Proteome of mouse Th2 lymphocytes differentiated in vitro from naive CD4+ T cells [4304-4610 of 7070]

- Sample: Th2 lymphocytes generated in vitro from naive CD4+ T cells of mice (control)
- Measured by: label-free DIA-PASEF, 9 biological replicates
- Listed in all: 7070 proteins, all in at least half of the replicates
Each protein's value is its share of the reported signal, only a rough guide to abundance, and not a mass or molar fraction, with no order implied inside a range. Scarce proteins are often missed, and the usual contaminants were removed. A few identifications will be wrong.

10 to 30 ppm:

| gene | name |
| --- | --- |
| Abhd11 | Protein ABHD11 |
| Abhd6 | Monoacylglycerol lipase ABHD6 |
| Acp6 | Lysophosphatidic acid phosphatase type 6 |
| Adam17 | Disintegrin and metalloproteinase domain-containing protein 17 |
| Adssl1 | Adenylosuccinate synthetase isozyme 1 |
| Aga | N(4)-(beta-N-acetylglucosaminyl)-L-asparaginase |
| Ahsa2 | Activator of 90 kDa heat shock protein ATPase homolog 2 |
| Akap10 | A-kinase anchor protein 10, mitochondrial |
| Akr1c19 | Aldo-keto reductase family 1 member C13 |
| Aldh1b1 | Aldehyde dehydrogenase X, mitochondrial |
| Aldh1l2 | Mitochondrial 10-formyltetrahydrofolate dehydrogenase |
| Anks1 | Ankyrin repeat and SAM domain-containing protein 1A |
| Ap3m1 | AP-3 complex subunit mu-1 |
| Arhgap26 | Rho GTPase-activating protein 26 |
| Arl1 | ADP-ribosylation factor-like protein 1 |
| Arnt | Aryl hydrocarbon receptor nuclear translocator |
| Atg9a | Autophagy-related protein 9A |
| Atp6v0a1 | V-type proton ATPase 116 kDa subunit a 1 |
| Bag2 | BAG family molecular chaperone regulator 2 |
| Baz2b | Bromodomain adjacent to zinc finger domain protein 2B |
| Bcam | Basal cell adhesion molecule |
| Bcl3 | B-cell lymphoma 3 protein homolog |
| Bicral | BRD4-interacting chromatin-remodeling complex-associated protein-like |
| Bid | BH3-interacting domain death agonist |
| Bmi1 | Polycomb complex protein BMI-1 |
| Brd7 | Bromodomain-containing protein 7 |
| Cabin1 | Calcineurin binding protein 1 |
| Capn7 | Calpain-7 |
| Cars2 | Probable cysteine--tRNA ligase, mitochondrial |
| Casp8ap2 | CASP8-associated protein 2 |
| Ccdc137 | Coiled-coil domain-containing protein 137 |
| Ccdc97 | Coiled-coil domain-containing protein 97 |
| Ccnl1 | Cyclin-L1 |
| Cdan1 | Codanin-1 |
| Cdca3 | Cell division cycle-associated protein 3 |
| Cds2 | Phosphatidate cytidylyltransferase 2 |
| Cdyl2 | Chromodomain Y-like protein 2 |
| Cep131 | Centrosomal protein of 131 kDa |
| Cep350 | Centrosome-associated protein 350 |
| Cep41 | Centrosomal protein of 41 kDa |
| Cep97 | Centrosomal protein of 97 kDa |
| Cfap418 | Cilia- and flagella-associated protein 418 |
| Chmp6 | Charged multivesicular body protein 6 |
| Clasrp | CLK4-associating serine/arginine rich protein |
| Cog6 | Conserved oligomeric Golgi complex subunit 6 |
| Commd1 | COMM domain-containing protein 1 |
| Commd2 | COMM domain-containing protein 2 |
| Commd9 | COMM domain-containing protein 9 |
| Copz1 | Coatomer subunit zeta-1 |
| Coq6 | Ubiquinone biosynthesis monooxygenase COQ6, mitochondrial |
| Crot | Peroxisomal carnitine O-octanoyltransferase |
| Cryl1 | Lambda-crystallin homolog |
| Cth | Cystathionine gamma-lyase |
| Cux1 | Homeobox protein cut-like |
| Cyb561d2 | Transmembrane reductase CYB561D2 |
| Cyria | CYFIP-related Rac1 interactor A |
| Cyth2 | Cytohesin-1 |
| Dctn3 | Dynactin subunit 3 |
| Dctn5 | Dynactin subunit 5 |
| Dctpp1 | dCTP pyrophosphatase 1 |
| Ddx49 | Probable ATP-dependent RNA helicase DDX49 |
| Decr1 | 2,4-dienoyl-CoA reductase [(3E)-enoyl-CoA-producing], mitochondrial |
| Dennd6a | Protein DENND6A |
| Dffa | DNA fragmentation factor subunit alpha |
| Dhx35 | RNA helicase |
| Diaph2 | Protein diaphanous homolog 2 |
| Dimt1 | Dimethyladenosine transferase |
| Dna2 | DNA replication ATP-dependent helicase/nuclease DNA2 |
| Dnajb12 | DnaJ homolog subfamily B member 12 |
| Dnajb4 | DnaJ homolog subfamily B member 4 |
| Dnajc16 | DnaJ homolog subfamily C member 16 |
| Dnajc24 | DnaJ homolog subfamily C member 24 |
| Dus2 | tRNA-dihydrouridine(20) synthase [NAD(P)+]-like |
| Eif2ak3 | Eukaryotic translation initiation factor 2-alpha kinase 3 |
| Emc4 | ER membrane protein complex subunit 4 |
| Emc8 | ER membrane protein complex subunit 8 |
| Ergic2 | Endoplasmic reticulum-Golgi intermediate compartment protein 2 |
| Espn | Espin |
| Eya3 | Eyes absent homolog 3 |
| Fam3a | Protein FAM3A |
| Fam91a1 | Protein FAM91A1 |
| Fbxw11 | F-box/WD repeat-containing protein 11 |
| Fcsk | L-fucose kinase |
| Fgd3 | FYVE, RhoGEF and PH domain-containing protein 3 |
| Fsaf1 | 40S small subunit processome assembly factor 1 |
| Galm | Galactose mutarotase |
| Gbp5 | Guanylate-binding protein 5 |
| Gm20671 | Phosphatidylserine decarboxylase proenzyme, mitochondrial |
| Gnpnat1 | Glucosamine 6-phosphate N-acetyltransferase |
| Golph3 | Golgi phosphoprotein 3 |
| Golt1b | Vesicle transport protein GOT1B |
| Gpatch1 | G patch domain-containing protein 1 |
| Gpsm1 | G-protein-signaling modulator 1 |
| Gstp3 | Glutathione S-transferase |
| Gtf2h2 | General transcription factor IIH subunit 2 |
| Gtpbp2 | GTP-binding protein 2 |
| H2-Ab1 | H-2 class II histocompatibility antigen, A beta chain |
| H2-M3 | Histocompatibility 2, M region locus 3 |
| Hax1 | HCLS1-associated protein X-1 |
| Hdac10 | Polyamine deacetylase HDAC10 |
| Heca | Hdc homolog, cell cycle regulator |
| Hexa | Beta-hexosaminidase subunit alpha |
| Hif1an | Hypoxia-inducible factor 1-alpha inhibitor |
| Hook2 | Protein Hook homolog 2 |
| Hycc1 | Hyccin |
| Ice2 | Little elongation complex subunit 2 |
| Il4r | Interleukin-4 receptor subunit alpha |
| Ints14 | Integrator complex subunit 14 |
| Itga6 | Integrin alpha-6 |
| Kdelr1 | ER lumen protein-retaining receptor 2 |
| Kdelr2 | ER lumen protein-retaining receptor 2 |
| Kif18b | Kinesin-like protein KIF18B |
| Kmt5c | Histone-lysine N-methyltransferase KMT5C |
| Knstrn | Small kinetochore-associated protein |
| Kyat3 | Kynurenine--oxoglutarate transaminase 3 |
| Lamtor3 | Ragulator complex protein LAMTOR3 |
| Lin54 | Protein lin-54 homolog |
| Lonp2 | Lon protease homolog 2, peroxisomal |
| Lrrc8a | Volume-regulated anion channel subunit LRRC8A |
| Ltb4r | Leukotriene B4 receptor 1 |
| Mapk7 | Mitogen-activated protein kinase 7 |
| Mapk8ip3 | C-Jun-amino-terminal kinase-interacting protein 4 |
| Marf1 | Meiosis regulator and mRNA stability factor 1 |
| Mastl | Serine/threonine-protein kinase greatwall |
| Mau2 | MAU2 chromatid cohesion factor homolog |
| Mcrip1 | Mapk-regulated corepressor-interacting protein 1 |
| Med13 | Mediator of RNA polymerase II transcription subunit 13 |
| Med15 | Mediator of RNA polymerase II transcription subunit 15 |
| Med17 | Mediator of RNA polymerase II transcription subunit 17 |
| Med22 | Mediator of RNA polymerase II transcription subunit 22 |
| Mettl2 | tRNA N(3)-cytidine methyltransferase METTL2 |
| Mff | Mitochondrial fission factor |
| Mga | MAX gene-associated protein |
| Mif4gd | MIF4G domain-containing protein |
| Mkrn2 | E3 ubiquitin-protein ligase makorin-2 |
| Mlf2 | Myeloid leukemia factor 2 |
| Mllt10 | Protein AF-10 |
| Mlst8 | Target of rapamycin complex subunit LST8 |
| Mospd2 | Motile sperm domain-containing protein 2 |
| Mrgbp | MRG/MORF4L-binding protein |
| Mrpl20 | Large ribosomal subunit protein bL20m |
| Mrps21 | Small ribosomal subunit protein bS21m |
| Mus81 | Crossover junction endonuclease MUS81 |
| Nadk2 | NAD kinase 2, mitochondrial |
| Nagk | N-acetyl-D-glucosamine kinase |
| Nagpa | N-acetylglucosamine-1-phosphodiester alpha-N-acetylglucosaminidase |
| Ncaph2 | Condensin-2 complex subunit H2 |
| Nckap1 | Nck-associated protein 1 |
| Ncoa2 | Nuclear receptor coactivator 2 |
| Ncoa6 | Nuclear receptor coactivator 6 |
| Ndufaf5 | Arginine-hydroxylase NDUFAF5, mitochondrial |
| Ndufb7 | NADH dehydrogenase [ubiquinone] 1 beta subcomplex subunit 7 |
| Nedd9 | Enhancer of filamentation 1 |
| Nfyc | Nuclear transcription factor Y subunit gamma |
| Niban2 | Protein Niban 2 |
| Nit1 | Deaminated glutathione amidase |
| Nit2 | Omega-amidase NIT2 |
| Nkap | NF-kappa-B-activating protein |
| Nkiras2 | NF-kappa-B inhibitor-interacting Ras-like protein 2 |
| Nr2c2 | Nuclear receptor subfamily 2 group C member 2 |
| Nsl1 | NSL1, MIS12 kinetochore complex component |
| Nsmce1 | Non-structural maintenance of chromosomes element 1 homolog |
| Nsmce2 | E3 SUMO-protein ligase NSE2 |
| Ntan1 | Protein N-terminal asparagine amidohydrolase |
| Nudt14 | Uridine diphosphate glucose pyrophosphatase NUDT14 |
| Nutf2 | Nuclear transport factor 2 |
| Osbpl3 | Oxysterol-binding protein-related protein 3 |
| Otud5 | OTU domain-containing protein 5 |
| Oxsm | 3-oxoacyl-[acyl-carrier-protein] synthase, mitochondrial |
| P2ry10 | Putative P2Y purinoceptor 10 |
| Pan2 | PAN2-PAN3 deadenylation complex catalytic subunit Pan2 |
| Pank3 | Pantothenate kinase 3 |
| Papss2 | Bifunctional 3'-phosphoadenosine 5'-phosphosulfate synthase 2 |
| Pars2 | Probable proline--tRNA ligase, mitochondrial |
| Pask | PAS domain-containing serine/threonine-protein kinase |
| Pcyt1a | Choline-phosphate cytidylyltransferase A |
| Pdcd4 | Programmed cell death protein 4 |
| Pdia5 | Protein disulfide-isomerase A5 |
| Pdzd8 | PDZ domain-containing protein 8 |
| Pex3 | Peroxisomal biogenesis factor 3 |
| Pgghg | Protein-glucosylgalactosylhydroxylysine glucosidase |
| Phf12 | PHD finger protein 12 |
| Phrf1 | PHD and RING finger domain-containing protein 1 |
| Pip5k1a | Phosphatidylinositol 4-phosphate 5-kinase type-1 alpha |
| Plxnc1 | Plexin-C1 |
| Pms2 | Mismatch repair endonuclease PMS2 |
| Polk | DNA polymerase kappa |
| Polr2l | DNA-directed RNA polymerases I, II, and III subunit RPABC5 |
| Polr2m | DNA-directed RNA polymerase II subunit GRINL1A |
| Pop7 | Ribonuclease P protein subunit p20 |
| Pot1 | Protection of telomeres protein 1 |
| Ppp1r2 | Protein phosphatase inhibitor 2 |
| Prr11 | Proline-rich protein 11 |
| Prr12 | Proline-rich protein 12 |
| Psmg4 | Proteasome assembly chaperone 4 |
| Ptar1 | Protein prenyltransferase alpha subunit repeat containing 1 |
| Ptges2 | Prostaglandin E synthase 2 |
| Pwwp3a | PWWP domain-containing DNA repair factor 3A |
| Pxk | PX domain-containing protein kinase-like protein |
| Q9CRC3 | UPF0235 protein C15orf40 homolog |
| Rab22a | Ras-related protein Rab-22A |
| Rad18 | E3 ubiquitin-protein ligase RAD18 |
| Rad51ap1 | RAD51-associated protein 1 |
| Rap2b | Ras-related protein Rap-2b |
| Rasgrp1 | RAS guanyl-releasing protein 1 |
| Rchy1 | RING finger and CHY zinc finger domain-containing protein 1 |
| Rdh13 | Retinol dehydrogenase 13 |
| Recql5 | ATP-dependent DNA helicase Q5 |
| Resf1 | Retroelement silencing factor 1 |
| Rfx7 | DNA-binding protein RFX7 |
| Rgs14 | Regulator of G-protein signaling 14 |
| Ric8b | Chaperone Ric-8B |
| Riok3 | Serine/threonine-protein kinase RIO3 |
| Rnaseh2a | Ribonuclease H2 subunit A |
| Rnf121 | E3 ubiquitin ligase Rnf121 |
| Rnf126 | E3 ubiquitin-protein ligase RNF126 |
| Rpa3 | Replication protein A 14 kDa subunit |
| Rps6kb1 | Ribosomal protein S6 kinase beta-1 |
| Rrp1 | Ribosomal RNA processing protein 1 homolog A |
| Sass6 | Spindle assembly abnormal protein 6 homolog |
| Senp1 | Sentrin-specific protease 1 |
| Senp6 | Sentrin-specific protease 6 |
| Serpinb3b | Serine (or cysteine) peptidase inhibitor, clade B (ovalbumin), member 3B |
| Sharpin | Sharpin |
| Ska3 | SKA complex subunit 3 |
| Slbp | Histone RNA hairpin-binding protein |
| Slc12a2 | Solute carrier family 12 member 2 |
| Slc35b2 | Adenosine 3'-phospho 5'-phosphosulfate transporter 1 |
| Slc35c1 | GDP-fucose transporter 1 |
| Slc38a10 | Putative sodium-coupled neutral amino acid transporter 10 |
| Smarcal1 | SWI/SNF-related matrix-associated actin-dependent regulator of chromatin subfamily A-like protein 1 |
| Smndc1 | Survival of motor neuron-related-splicing factor 30 |
| Sntb2 | Beta-2-syntrophin |
| Sp1 | Transcription factor Sp1 |
| Sp2 | Transcription factor Sp2 |
| Spring1 | SREBP regulating gene protein |
| Src | Proto-oncogene tyrosine-protein kinase Src |
| Ssna1 | Microtubule nucleation factor SSNA1 |
| Stambpl1 | AMSH-like protease |
| Stard4 | StAR-related lipid transfer protein 4 |
| Stxbp5 | Syntaxin-binding protein 5 |
| Surf2 | Surfeit locus protein 2 |
| Syne1 | Spectrin repeat containing, nuclear envelope 1 |
| Syvn1 | E3 ubiquitin-protein ligase synoviolin |
| Tab1 | TGF-beta-activated kinase 1 and MAP3K7-binding protein 1 |
| Tab2 | TGF-beta-activated kinase 1 and MAP3K7-binding protein 2 |
| Tada1 | Transcriptional adapter 1 |
| Taf9 | Transcription initiation factor TFIID subunit 9 |
| Tars3 | Threonine--tRNA ligase 2, cytoplasmic |
| Tbc1d2 | TBC1 domain family member 2A |
| Tbck | TBC domain-containing protein kinase-like protein |
| Tcaf2 | TRPM8 channel-associated factor 2 |
| Tcirg1 | V-type proton ATPase subunit a |
| Tdp2 | Tyrosyl-DNA phosphodiesterase 2 |
| Thap11 | THAP domain-containing protein 11 |
| Timm13 | Mitochondrial import inner membrane translocase subunit Tim13 |
| Tmco6 | Transmembrane and coiled-coil domain-containing protein 6 |
| Tmem120a | Transmembrane protein 120A |
| Tmem165 | Putative divalent cation/proton antiporter TMEM165 |
| Tmem201 | Transmembrane protein 201 |
| Tmlhe | Trimethyllysine dioxygenase, mitochondrial |
| Tomm20 | Mitochondrial import receptor subunit TOM20 homolog |
| Tomm22 | Mitochondrial import receptor subunit TOM22 homolog |
| Top3a | DNA topoisomerase 3-alpha |
| Tpp1 | Tripeptidyl-peptidase 1 |
| Trabd | TraB domain-containing protein |
| Trac | T-cell receptor alpha chain constant |
| Tradd | Tumor necrosis factor receptor type 1-associated DEATH domain protein |
| Trappc3 | Trafficking protein particle complex subunit 3 |
| Trim27 | Zinc finger protein RFP |
| Trim32 | E3 ubiquitin-protein ligase TRIM32 |
| Trmt10a | tRNA methyltransferase 10 homolog A |
| Trmt10c | tRNA methyltransferase 10 homolog C |
| Ttf1 | Transcription termination factor 1 |
| Tubgcp5 | Gamma-tubulin complex component 5 |
| Txndc9 | Thioredoxin domain-containing protein 9 |
| Tyw1 | S-adenosyl-L-methionine-dependent tRNA 4-demethylwyosine synthase TYW1 |
| Ube2c | Ubiquitin-conjugating enzyme E2 C |
| Ube2j1 | Ubiquitin-conjugating enzyme E2 J1 |
| Ubl7 | Ubiquitin-like protein 7 |
| Ubp1 | Upstream-binding protein 1 |
| Ubxn6 | UBX domain-containing protein 6 |
| Uck1 | Uridine-cytidine kinase 1 |
| Ufm1 | Ubiquitin-fold modifier 1 |
| Usp16 | Ubiquitin carboxyl-terminal hydrolase 16 |
| Uxt | Protein UXT |
| Vars2 | Valine--tRNA ligase, mitochondrial |
| Vcpkmt | Protein N-lysine methyltransferase METTL21D |
| Vps13d | Vacuolar protein sorting 13D |
| Vps18 | Vacuolar protein sorting-associated protein 18 homolog |
| Vrk2 | Serine/threonine-protein kinase VRK2 |
| Wdr13 | WD repeat-containing protein 13 |
| Wdr24 | GATOR2 complex protein WDR24 |
| Wdr83 | WD repeat domain-containing protein 83 |
| Wwox | WW domain-containing oxidoreductase |
| Wwp1 | NEDD4-like E3 ubiquitin-protein ligase WWP1 |
| Zdhhc5 | Palmitoyltransferase ZDHHC5 |
| Zfand6 | AN1-type zinc finger protein 6 |
| Zfp292 | Zinc finger protein 292 |
| Zfp414 | Zinc finger protein 414 |
| Znf451 | E3 SUMO-protein ligase ZNF451 |
| Znf655 | Zinc finger protein 655 |
| Znf687 | Zinc finger protein 687 |
| Zswim8 | Zinc finger SWIM domain-containing protein 8 |
| Zwilch | Protein zwilch |
| Zwint | Outer kinetochore KNL1 complex subunit ZWINT |
| Zyg11b | Protein zyg-11 homolog B |